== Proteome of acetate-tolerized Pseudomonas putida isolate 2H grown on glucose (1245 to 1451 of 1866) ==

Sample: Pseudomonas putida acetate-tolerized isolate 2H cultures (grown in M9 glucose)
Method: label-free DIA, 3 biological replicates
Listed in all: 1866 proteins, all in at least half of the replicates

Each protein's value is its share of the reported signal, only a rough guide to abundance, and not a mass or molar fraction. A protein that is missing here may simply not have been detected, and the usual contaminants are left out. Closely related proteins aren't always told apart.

Flagellar M-ring protein (fliF): 67 ppm; Type I restriction-modification system, S subunit (hsdS): 67 ppm; Ribosome maturation factor RimM (rimM): 66 ppm; Motility protein, MotA family (PP_4905): 66 ppm; Iron-chelator utilization protein, putative (PP_1056): 66 ppm; Precorrin-2 C20-methyltransferase (cobI): 66 ppm; Cell division ABC transporter, ATP-binding protein FtsE (ftsE): 66 ppm; SnoaL-like domain-containing protein (PP_0971): 66 ppm, found in 2 of 3; DUF1652 domain-containing protein (PP_3504): 66 ppm; (S)-ureidoglycine aminohydrolase cupin domain-containing protein (PP_5279): 66 ppm; ATP-dependent DNA helicase RecG (recG): 66 ppm.
Hydrolase, isochorismatase family (PP_2233): 66 ppm; ATP-dependent RNA helicase RhlB (rhlB): 66 ppm; Ubiquinol oxidase subunit I, cyanide insensitive (cioA): 66 ppm; DUF2066 domain-containing protein (PP_1666): 66 ppm; Cytochrome c oxidase subunit 2 (PP_0103): 65 ppm; Donor of Fe2+ and regulator of cysteine desulfurase activity (PP_0848): 65 ppm; Ribosomal protein L11 methyltransferase (prmA): 65 ppm; Dephospho-CoA kinase (coaE): 65 ppm; Uncharacterized protein (PP_2223): 65 ppm; 2-ketogluconate transporter, putative (PP_3377): 65 ppm; tRNA N6-adenosine threonylcarbamoyltransferase (tsaD): 65 ppm.
Penicillin-binding protein 1B (mrcB): 65 ppm; Glutamine amidotransferase, class I (PP_1842): 65 ppm; Glycerol-3-phosphate acyltransferase (plsB): 64 ppm; Deoxynucleotide monophosphate kinase, putative (PP_1964): 64 ppm; Adenosylmethionine-8-amino-7-oxononanoate aminotransferase (bioA): 64 ppm; PasA protein (PP_2140): 64 ppm; DNA primase (dnaG): 64 ppm; Acyl-CoA dehydrogenase (PP_0925): 63 ppm; NAD-binding protein, putative (PP_1392): 63 ppm; Transcriptional regulator, GntR family (PP_4197): 63 ppm; Transcriptional regulator, TetR family (PP_4295): 63 ppm.
Uncharacterized protein (PP_0673): 63 ppm; Dicarboxylate MFS transporter (PP_1400): 63 ppm; Glycine betaine/carnitine/choline ABC transporter, ATP-binding protein, putative (PP_0868): 63 ppm; Biopolymer transport protein TolR (tolR): 63 ppm; Glucose-6-phosphate isomerase 1 (pgi1): 63 ppm; Sua5/YciO/YrdC/YwlC family protein (PP_4499): 63 ppm; OmpA family protein (PP_1128): 62 ppm; Thiamine-phosphate synthase (thiE): 62 ppm; Aerotaxis receptor Aer-2 (aer-2): 62 ppm; Probable transcriptional regulatory protein PP_1214 (PP_1214): 61 ppm; Transcriptional regulator, LysR family (PP_1262): 61 ppm.
Phosphatidylserine decarboxylase proenzyme (psd): 61 ppm; Glycine oxidase (thiO): 61 ppm; Guanylate kinase (gmk): 61 ppm; Uncharacterized protein (PP_0509): 61 ppm; Flavin-containing monamine oxidase family protein (PP_4983): 60 ppm; dTDP-4-rhamnose reductase-related protein (PP_0500): 60 ppm; Sigma factor algU regulatory protein AlgN (algN): 60 ppm; Oxidoreductase, iron-sulfur-binding (PP_5212): 60 ppm; Flavohemoglobin expression-modulating QEGLA motif protein (PP_1499): 60 ppm; Cytochrome c oxidase, cbb3-type, subunit I (ccoN-1): 59 ppm; Biopolymer transport protein TolA (tolA): 59 ppm.
2-methylcitrate dehydratase (prpD): 59 ppm; CBS domain protein (PP_3437): 59 ppm; NADH dehydrogenase I, L subunit (nuoL): 59 ppm, found in 2 of 3; Methyl-accepting chemotaxis protein McpP (mcpP): 59 ppm; Uncharacterized protein (PP_0020): 59 ppm; Uncharacterized protein (PP_0019): 58 ppm; Oxidoreductase, short-chain dehydrogenase/reductase family (PP_4632): 58 ppm; 7-methyl-GTP pyrophosphatase (maf-2): 58 ppm; Transcriptional regulator, AsnC family (PP_4308): 58 ppm; NADH-quinone oxidoreductase subunit A (nuoA): 58 ppm; Ferric siderophore transport system protein ExbB (exbB): 58 ppm.
DNA mismatch repair protein MutL (mutL): 57 ppm; Phosphotransferase system, nitrogen regulatory IIA protein (ptsN): 57 ppm; Leucine-rich repeat domain protein (PP_2566): 57 ppm; Flagellar hook-associated protein 2 (fliD): 57 ppm; Co-chaperone protein HscB homolog (hscB): 57 ppm; Anti-sigma F factor antagonist, putative (PP_4364): 56 ppm; Toluene tolerance ABC efflux transporter, permease (ttg2B): 56 ppm; Arginine/ornithine antiporter (arcD): 56 ppm; Membrane-bound lytic murein transglycosylase B (mltB): 56 ppm; Integration host factor subunit beta (ihfB): 56 ppm; Sensor histidine kinase (PP_0769): 56 ppm.
Low-affinity inorganic phosphate transporter (PP_1373): 56 ppm; Acetyltransferase, GNAT family (PP_0541): 56 ppm; Small ribosomal subunit biogenesis GTPase RsgA (rsgA): 56 ppm; Probable nicotinate-nucleotide adenylyltransferase (nadD): 56 ppm; Dodecin flavoprotein (PP_0086): 56 ppm; Glycosyl transferase, putative (PP_3997): 55 ppm; Phosphate-specific transport system accessory protein PhoU (phoU): 55 ppm; Erythronate-4-phosphate dehydrogenase (pdxB): 55 ppm; 2-octaprenyl-6-methoxyphenyl hydroxylase (ubiH): 54 ppm; Formate dehydrogenase, iron-sulfur subunit (PP_0490): 54 ppm; Nitronate monooxygenase (PP_3827): 54 ppm.
Exodeoxyribonuclease 7 small subunit (xseB): 54 ppm; DNA polymerase III, delta subunit (holA): 53 ppm; 1-acyl-sn-glycerol-3-phosphate acyltransferase, putative (PP_0058): 53 ppm; Lipoprotein, putative (PP_4199): 53 ppm; Methyl-accepting chemotaxis protein McpS (mcpS): 53 ppm; Luciferase-like monooxygenase (PP_0088): 53 ppm; Dipeptide ABC transporter, ATP-binding protein (dppD): 53 ppm; DNA-cytosine methyltransferase (PP_3989): 53 ppm, found in 2 of 3; SPOR domain-containing protein (PP_2449): 52 ppm; Carboxylesterase (estB): 52 ppm; Peptidase, U32 family (PP_2206): 52 ppm.
Transcriptional regulator, ArsR family (PP_4966): 52 ppm; Uncharacterized protein (PP_0695): 51 ppm; 3-methylcrotonyl-CoA carboxylase, beta subunit, putative (PP_4065): 51 ppm; Trans-aconitate methyltransferase, putative (PP_2545): 51 ppm; DNA repair protein RecN (recN): 51 ppm; 5-formyltetrahydrofolate cyclo-ligase (PP_5203): 51 ppm; Transcriptional regulator PfrA (pfrA): 51 ppm; ISPpu8, transposase (PP_1865): 51 ppm; Cell division protein (PP_1998): 50 ppm; Surface adhesion protein, putative (PP_0806): 50 ppm; Primosomal protein N' (priA): 50 ppm, found in 2 of 3.
N-(5'-phosphoribosyl)anthranilate isomerase (trpF): 50 ppm; Membrane protein, putative (PP_0707): 50 ppm; Lipoprotein (PP_4319): 50 ppm; Glucans biosynthesis glucosyltransferase H (opgH): 50 ppm; DUF4399 domain-containing protein (PP_5156): 50 ppm; Alginate biosynthesis protein PprA (pprA): 50 ppm; Flagellar motor switch protein FliN (fliN): 50 ppm, found in 2 of 3; Transcriptional regulator, TetR family (PP_3527): 49 ppm; Aldehyde dehydrogenase (PP_5120): 49 ppm; ISPpu15, transposase Orf2 (PP_0637): 49 ppm; Glycosyl transferase WbpY (wbpY): 49 ppm.
Peptidyl-prolyl cis-trans isomerase (slyD): 49 ppm; RNA pyrophosphohydrolase (rppH): 49 ppm; Alcohol dehydrogenase, zinc-containing (PP_4760): 49 ppm; Sugar ABC transporter, permease protein (PP_1017): 49 ppm; ParA family protein (PP_5070): 49 ppm; Enoyl-CoA hydratase, putative (PP_4066): 49 ppm; Major facilitator family transporter (PP_5330): 49 ppm; Aminotransferase, class III (PP_3361): 48 ppm; Superoxide dismutase (sodA): 48 ppm, found in 2 of 3; Cysteine ABC transporter, permease protein, putative (PP_0226): 48 ppm; Chemotaxis protein methyltransferase Cher2 (cheR2): 48 ppm.
Transcriptional activator MetR (metR-1): 48 ppm; Glycosyl hydrolase, putative (PP_4053): 48 ppm; Quinolinate synthase A (nadA): 48 ppm; MotA/TolQ/ExbB proton channel family protein (PP_1898): 47 ppm; Transcriptional regulator, GntR family (PP_4345): 47 ppm; 3-hydroxybutyryl-CoA dehydrogenase (paaH): 47 ppm; NADH dehydrogenase I, E subunit (nuoE): 47 ppm; 2-oxoisovalerate dehydrogenase, lipoamide acyltransferase component (bkdB): 46 ppm; Chromosome partitioning protein ParA (PP_2161): 46 ppm; Transcriptional regulator, AsnC family (PP_4776): 46 ppm; DNA-binding response regulator PhoB (phoB): 46 ppm.
Cytokinin riboside 5'-monophosphate phosphoribohydrolase (PP_4871): 46 ppm; Sodium:solute symporter family protein (PP_1743): 46 ppm; Transcriptional regulator, Cro/CI family (PP_4100): 46 ppm; Repressor of copper utilisation proteins (PP_2969): 46 ppm, found in 2 of 3; tRNA pseudouridine synthase D (truD): 46 ppm; DNA-binding response regulator (PP_4503): 45 ppm; SyrP protein, putative (PP_4222): 45 ppm; Cytosine deaminase (codA): 44 ppm; Amino acid ABC transporter, permease protein (PP_5023): 44 ppm; tRNA (guanine-N(1)-)-methyltransferase (trmD): 44 ppm; Mce/MlaD domain-containing protein (PP_0140): 44 ppm.
Glutathione S-transferase family protein (PP_2474): 44 ppm; Transcriptional regulator, AraC family (PP_1313): 44 ppm; Threonylcarbamoyl-AMP synthase (tsaC): 44 ppm; Predicted Zn-dependent peptidases (PP_5113): 44 ppm; Xanthine dehydrogenase, XdhB subunit (xdhB): 43 ppm; Poly(3-hydroxyalkanoate) polymerase 2 (phaC): 43 ppm; Hydrolase, putative (PP_1126): 43 ppm; Polyhydroxyalkanoate granule-associated protein GA1 (PP_5008): 43 ppm; Serine/threonine protein kinase (PP_0347): 43 ppm; Acyl-CoA thioesterase (PP_1218): 43 ppm; Uncharacterized protein (PP_3441): 43 ppm.
MazG family protein (PP_1657): 43 ppm; Glutathione S-transferase family protein (PP_0335): 43 ppm; Sigma-54 dependent transcriptional regulator (PP_0807): 42 ppm; Conserved domain protein (PP_3134): 42 ppm; Catabolite gene activator Crp (crp): 42 ppm, found in 2 of 3; Acyl-homoserine lactone acylase PvdQ (pvdQ): 42 ppm; Flagellar biosynthetic protein FlhF (flhF): 42 ppm; Type 1 pili usher pathway chaperone CsuC (csuC): 42 ppm; Motility protein, MotB family (PP_4904): 42 ppm; ABC transporter, ATP-binding protein, putative (PP_0196): 42 ppm; Glutathione peroxidase (PP_1874): 42 ppm, found in 2 of 3.
ParA family protein (PP_4334): 42 ppm, found in 2 of 3; Peptidyl-prolyl cis-trans isomerase (ppiA): 42 ppm; ATP-grasp domain-containing protein (PP_2330): 41 ppm; DNA-binding response regulator ColR (colR): 41 ppm; Peptidoglycan-binding protein CsiV (PP_2147): 41 ppm; OmpA family protein (PP_1122): 41 ppm; Protein ApaG (apaG): 41 ppm; Amino acid ABC transporter, permease protein (PP_1069): 41 ppm; 1-deoxy-D-xylulose 5-phosphate reductoisomerase (dxr): 41 ppm; 3-oxoacyl-(Acyl-carrier-protein) reductase (PP_0581): 40 ppm; Enoyl-CoA hydratase/isomerase family protein (PP_1412): 40 ppm.
Carrier domain-containing protein (PP_3782): 40 ppm; GAF domain protein (PP_1877): 40 ppm, found in 2 of 3; Major facilitator family transporter (PP_0484): 40 ppm; Response regulator (PP_2165): 40 ppm; Precorrin-3B C17-methyltransferase (cobJ): 40 ppm; 3'(2'),5'-bisphosphate nucleotidase (cysQ): 40 ppm; Putative glucose-6-phosphate 1-epimerase (PP_1020): 40 ppm; Lipoprotein, putative (PP_0139): 40 ppm; Membrane protein, putative (PP_2019): 40 ppm; Response regulator (PP_0215): 40 ppm; Uncharacterized protein (PP_1397): 39 ppm.
Bis(5'-nucleosyl)-tetraphosphatase, symmetrical (apaH): 39 ppm; Taurine ABC transporter, periplasmic taurine-binding protein (tauA): 39 ppm; Glutathione peroxidase (PP_0777): 39 ppm; Uncharacterized protein (PP_1958): 39 ppm; 4-hydroxythreonine-4-phosphate dehydrogenase (pdxA): 39 ppm, found in 2 of 3; 5-hydroxyisourate hydrolase (PP_4285): 39 ppm; Periplasmic protein (PP_3800): 38 ppm; Cob(I)alamin adenosyltransferase (cobO): 38 ppm, found in 2 of 3; Ribosomal RNA small subunit methyltransferase E (PP_4985): 38 ppm.